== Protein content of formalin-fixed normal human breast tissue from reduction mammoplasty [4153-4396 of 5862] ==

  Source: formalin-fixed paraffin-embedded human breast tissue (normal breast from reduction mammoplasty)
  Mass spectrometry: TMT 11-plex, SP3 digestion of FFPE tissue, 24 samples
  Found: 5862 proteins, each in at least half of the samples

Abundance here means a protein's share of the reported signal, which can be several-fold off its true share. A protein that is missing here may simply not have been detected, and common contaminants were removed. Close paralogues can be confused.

gene	protein name	share (ppm)
KIN	DNA/RNA-binding protein KIN17	16
NMNAT1	Nicotinamide/nicotinic acid mononucleotide adenylyltransferase 1	16
RBPJ	Recombining binding protein suppressor of hairless	16
TXNDC9	Thioredoxin domain-containing protein 9	16
PPP4R1	Serine/threonine-protein phosphatase 4 regulatory subunit 1	16
ENGASE	Cytosolic endo-beta-N-acetylglucosaminidase	16
ARMC1	Armadillo repeat-containing protein 1	16
TACO1	Translational activator of cytochrome c oxidase 1	16
TRMT1L	tRNA (guanine(27)-N(2))-dimethyltransferase	16
MBD3	Methyl-CpG-binding domain protein 3	16
HSPBP1	Hsp70-binding protein 1	16
MPHOSPH8	M-phase phosphoprotein 8	16
CLCC1	Chloride channel CLIC-like protein 1	16
ARFIP2	Arfaptin-2	16
KHDRBS3	KH domain-containing, RNA-binding, signal transduction-associated protein 3	16
TRIP4	Activating signal cointegrator 1	16
CDK4	Cyclin-dependent kinase 4	16
MAPK9	Mitogen-activated protein kinase 9	16
EML1	Echinoderm microtubule-associated protein-like 1	16
CADM1	Cell adhesion molecule 1	16
DCAF11	DDB1- and CUL4-associated factor 11	16
EMC8	ER membrane protein complex subunit 8	16
ZFPL1	Zinc finger protein-like 1	16
MED12	Mediator of RNA polymerase II transcription subunit 12	16
MRTFB	Myocardin-related transcription factor B	16
DNAJB4	DnaJ homolog subfamily B member 4	16
ZNF330	Zinc finger protein 330	16
ERAP2	Endoplasmic reticulum aminopeptidase 2	16
RBPMS	RNA-binding protein with multiple splicing	16
PEX14	Peroxisomal membrane protein PEX14	16
COL11A1	Collagen alpha-1(XI) chain	16
SNF8	Vacuolar-sorting protein SNF8	15
STAM2	Signal transducing adapter molecule 2	15
SS18	Protein SSXT	15
CLIC2	Chloride intracellular channel protein 2	15
HLA-DPA1	HLA class II histocompatibility antigen, DP alpha 1 chain	15
OSBPL11	Oxysterol-binding protein-related protein 11	15
DLGAP4	Disks large-associated protein 4	15
RIOX2	Ribosomal oxygenase 2	15
MEN1	Menin	15
CSNK1E	Casein kinase I isoform epsilon	15
SHH	Sonic hedgehog protein	15
CHCHD2	Coiled-coil-helix-coiled-coil-helix domain-containing protein 2	15
HMG20A	High mobility group protein 20A	15
RCL1	RNA 3'-terminal phosphate cyclase-like protein	15
POFUT2	GDP-fucose protein O-fucosyltransferase 2	15
H2BC20P	Putative histone H2B type 2-C	15
TMTC3	Protein O-mannosyl-transferase TMTC3	15
AGO3	Protein argonaute-3	15
TAF4	Transcription initiation factor TFIID subunit 4	15
MFN2	Mitofusin-2	15
MED17	Mediator of RNA polymerase II transcription subunit 17	15
ELN	Elastin	15
PHF23	PHD finger protein 23	15
SNAI1	Zinc finger protein SNAI1	15
ZC3HAV1L	Zinc finger CCCH-type antiviral protein 1-like	15
PTGR2	Prostaglandin reductase 2	15
MGP	Matrix Gla protein	15
NKX2-1	Homeobox protein Nkx-2.1	15
ADSS1	Adenylosuccinate synthetase isozyme 1	15
WAC	WW domain-containing adapter protein with coiled-coil	15
CHD1	Chromodomain-helicase-DNA-binding protein 1	15
UBQLN2	Ubiquilin-2	15
L1RE1	LINE-1 retrotransposable element ORF1 protein	15
TCEAL4	Transcription elongation factor A protein-like 4	15
FAM120C	Constitutive coactivator of PPAR-gamma-like protein 2	15
IRF9	Interferon regulatory factor 9	15
SMN1	Survival motor neuron protein	15
TTC4	Tetratricopeptide repeat protein 4	15
POLR3B	DNA-directed RNA polymerase III subunit RPC2	15
ERCC1	DNA excision repair protein ERCC-1	15
SLC2A3	Solute carrier family 2, facilitated glucose transporter member 3	15
TAF10	Transcription initiation factor TFIID subunit 10	15
MCAT	Malonyl-CoA-acyl carrier protein transacylase, mitochondrial	15
ADGRE5	Adhesion G protein-coupled receptor E5	15
GLYATL2	Glycine N-acyltransferase-like protein 2	15
CCDC80	Coiled-coil domain-containing protein 80	15
KIT	Mast/stem cell growth factor receptor Kit	15
TPBG	Trophoblast glycoprotein	15
PPP2R2D	Serine/threonine-protein phosphatase 2A 55 kDa regulatory subunit B delta isoform	15
UTP25	U3 small nucleolar RNA-associated protein 25 homolog	15
TUT7	Terminal uridylyltransferase 7	15
STK38L	Serine/threonine-protein kinase 38-like	15
NRF1	Nuclear respiratory factor 1	15
PRKCA	Protein kinase C alpha type	15
NCAPG	Condensin complex subunit 3	15
DHX57	Putative ATP-dependent RNA helicase DHX57	15
MRPS25	Small ribosomal subunit protein mS25	15
RHPN2	Rhophilin-2	15
BCL2L13	Bcl-2-like protein 13	15
SLC1A4	Neutral amino acid transporter A	15
IGLV2-8	Immunoglobulin lambda variable 2-8	15
RAB29	Ras-related protein Rab-7L1	15
ZMYM4	Zinc finger MYM-type protein 4	15
SCAF8	SR-related and CTD-associated factor 8	15
TRAPPC3	Trafficking protein particle complex subunit 3	15
CD19	B-lymphocyte antigen CD19	15
DAXX	Death domain-associated protein 6	15
SLU7	Pre-mRNA-splicing factor SLU7	15
MANBA	Beta-mannosidase	15
RARRES2	Retinoic acid receptor responder protein 2	15
USP19	Ubiquitin carboxyl-terminal hydrolase 19	15
MRPS16	Small ribosomal subunit protein bS16m	15
TBC1D10A	TBC1 domain family member 10A	15
SEPTIN1	Septin-1	15
RABGAP1L	Rab GTPase-activating protein 1-like, isoform 10	14
DDX52	Probable ATP-dependent RNA helicase DDX52	14
SPTB	Spectrin beta chain, erythrocytic	14
PGAM2	Phosphoglycerate mutase 2	14
FKBP7	Peptidyl-prolyl cis-trans isomerase FKBP7	14
KIAA2013	Uncharacterized protein KIAA2013	14
HIRIP3	HIRA-interacting protein 3	14
IGFALS	Insulin-like growth factor-binding protein complex acid labile subunit	14
ERCC2	General transcription and DNA repair factor IIH helicase subunit XPD	14
TAF6	Transcription initiation factor TFIID subunit 6	14
RTN1	Reticulon-1	14
ARMC6	Armadillo repeat-containing protein 6	14
ADAM9	Disintegrin and metalloproteinase domain-containing protein 9	14
CEBPB	CCAAT/enhancer-binding protein beta	14
DHX37	Probable ATP-dependent RNA helicase DHX37	14
ISOC2	Isochorismatase domain-containing protein 2	14
PARP4	Protein mono-ADP-ribosyltransferase PARP4	14
NSUN5	28S rRNA (cytosine-C(5))-methyltransferase	14
NT5DC2	5'-nucleotidase domain-containing protein 2	14
NXT1	NTF2-related export protein 1	14
IGHV3-49	Immunoglobulin heavy variable 3-49	14
IDUA	Alpha-L-iduronidase	14
DUS3L	tRNA-dihydrouridine(47) synthase [NAD(P)(+)]-like	14
WNT3A	Protein Wnt-3a	14
CERS2	Ceramide synthase 2	14
CTSK	Cathepsin K	14
BAK1	Bcl-2 homologous antagonist/killer	14
VPS28	Vacuolar protein sorting-associated protein 28 homolog	14
RETREG3	Reticulophagy regulator 3	14
POLR2D	DNA-directed RNA polymerase II subunit RPB4	14
LEO1	RNA polymerase-associated protein LEO1	14
GBP4	Guanylate-binding protein 4	14
AURKAIP1	Small ribosomal subunit protein mS38	14
MOB4	MOB-like protein phocein	14
MAX	Protein max	14
LCLAT1	Lysocardiolipin acyltransferase 1	14
AP2S1	AP-2 complex subunit sigma	14
NDUFA13	NADH dehydrogenase [ubiquinone] 1 alpha subcomplex subunit 13	14
HRAS	GTPase HRas	14
HMGN5	High mobility group nucleosome-binding domain-containing protein 5	14
RPA3	Replication protein A 14 kDa subunit	14
C8orf33	UPF0488 protein C8orf33	14
TM7SF2	Delta(14)-sterol reductase TM7SF2	14
CHRAC1	Chromatin accessibility complex protein 1	14
CYP51A1	Lanosterol 14-alpha demethylase	14
RFX1	MHC class II regulatory factor RFX1	14
KIFBP	KIF-binding protein	14
NMT2	Glycylpeptide N-tetradecanoyltransferase 2	14
MAP4K5	Mitogen-activated protein kinase kinase kinase kinase 5	14
MTX2	Metaxin-2	14
MAVS	Mitochondrial antiviral-signaling protein	14
PSTPIP2	Proline-serine-threonine phosphatase-interacting protein 2	14
IGLV3-10	Immunoglobulin lambda variable 3-10	14
RER1	Protein RER1	14
INCENP	Inner centromere protein	14
CDCA8	Borealin	14
SPECC1	Cytospin-B	14
PHF1	PHD finger protein 1	14
PTPRA	Receptor-type tyrosine-protein phosphatase alpha	14
ADPGK	ADP-dependent glucokinase	14
ORC5	Origin recognition complex subunit 5	14
SPTA1	Spectrin alpha chain, erythrocytic 1	14
TBK1	Serine/threonine-protein kinase TBK1	14
SETD7	Histone-lysine N-methyltransferase SETD7	14
PECR	Peroxisomal trans-2-enoyl-CoA reductase	14
PIGT	GPI-anchor transamidase component PIGT	14
IMP4	U3 small nucleolar ribonucleoprotein protein IMP4	14
TMOD2	Tropomodulin-2	14
PNMT	Phenylethanolamine N-methyltransferase	14
BRI3BP	BRI3-binding protein	14
HPF1	Histone PARylation factor 1	14
FETUB	Fetuin-B	14
TM9SF2	Transmembrane 9 superfamily member 2	14
COA7	Cytochrome c oxidase assembly factor 7	14
DENND10	DENN domain-containing protein 10	14
IGLV4-60	Immunoglobulin lambda variable 4-60	14
ACTBL2	Beta-actin-like protein 2	14
BPGM	Bisphosphoglycerate mutase	14
BCL10	B-cell lymphoma/leukemia 10	14
NAA35	N-alpha-acetyltransferase 35, NatC auxiliary subunit	14
CTTNBP2NL	CTTNBP2 N-terminal-like protein	14
LRCH4	Leucine-rich repeat and calponin homology domain-containing protein 4	14
GNPNAT1	Glucosamine 6-phosphate N-acetyltransferase	13
PDP1	[Pyruvate dehydrogenase [acetyl-transferring]]-phosphatase 1, mitochondrial	13
CMC1	COX assembly mitochondrial protein homolog	13
GPRC5A	Retinoic acid-induced protein 3	13
TCIRG1	V-type proton ATPase 116 kDa subunit a 3	13
INTS9	Integrator complex subunit 9	13
DHCR24	Delta(24)-sterol reductase	13
SDR39U1	Epimerase family protein SDR39U1	13
SLMAP	Sarcolemmal membrane-associated protein	13
ADARB1	Double-stranded RNA-specific editase 1	13
NUBPL	Iron-sulfur cluster transfer protein NUBPL	13
COQ8A	Atypical kinase COQ8A, mitochondrial	13
IMPA2	Inositol monophosphatase 2	13
UPP1	Uridine phosphorylase 1	13
CAMSAP3	Calmodulin-regulated spectrin-associated protein 3	13
SDC2	Syndecan-2	13
ELMOD2	ELMO domain-containing protein 2	13
LRWD1	Leucine-rich repeat and WD repeat-containing protein 1	13
PCIF1	mRNA (2'-O-methyladenosine-N(6)-)-methyltransferase	13
GRHL2	Grainyhead-like protein 2 homolog	13
ZHX2	Zinc fingers and homeoboxes protein 2	13
ACSL5	Long-chain-fatty-acid--CoA ligase 5	13
UBR1	E3 ubiquitin-protein ligase UBR1	13
EMC3	ER membrane protein complex subunit 3	13
CASP8	Caspase-8	13
PEG10	Retrotransposon-derived protein PEG10	13
NBAS	NBAS subunit of NRZ tethering complex	13
PPP1R1B	Protein phosphatase 1 regulatory subunit 1B	13
AFG2A	ATPase family gene 2 protein homolog A	13
EOGT	EGF domain-specific O-linked N-acetylglucosamine transferase	13
MAP2K6	Dual specificity mitogen-activated protein kinase kinase 6	13
BCR	Breakpoint cluster region protein	13
FASTKD5	FAST kinase domain-containing protein 5, mitochondrial	13
MIOS	GATOR2 complex protein MIOS	13
PNISR	Arginine/serine-rich protein PNISR	13
ADISSP	Adipose-secreted signaling protein	13
FUCA2	Plasma alpha-L-fucosidase	13
ATRN	Attractin	13
UTP15	U3 small nucleolar RNA-associated protein 15 homolog	13
AGAP3	Arf-GAP with GTPase, ANK repeat and PH domain-containing protein 3	13
TOE1	Target of EGR1 protein 1	13
PIK3CA	Phosphatidylinositol 4,5-bisphosphate 3-kinase catalytic subunit alpha isoform	13
RNASEH2A	Ribonuclease H2 subunit A	13
ARFGEF3	Brefeldin A-inhibited guanine nucleotide-exchange protein 3	13
USP11	Ubiquitin carboxyl-terminal hydrolase 11	13
BCS1L	Mitochondrial chaperone BCS1	13
RPS6KB1	Ribosomal protein S6 kinase beta-1	13
OASL	2'-5'-oligoadenylate synthase-like protein	13
TBC1D2B	TBC1 domain family member 2B	13
SAP130	Histone deacetylase complex subunit SAP130	13
TCAF1	TRPM8 channel-associated factor 1	13
COMMD9	COMM domain-containing protein 9	13
HLCS	Biotin--protein ligase	13
DHRS11	Dehydrogenase/reductase SDR family member 11	13
RPS6KB2	Ribosomal protein S6 kinase beta-2	13
NR3C1	Glucocorticoid receptor	13
NEDD4	E3 ubiquitin-protein ligase NEDD4	13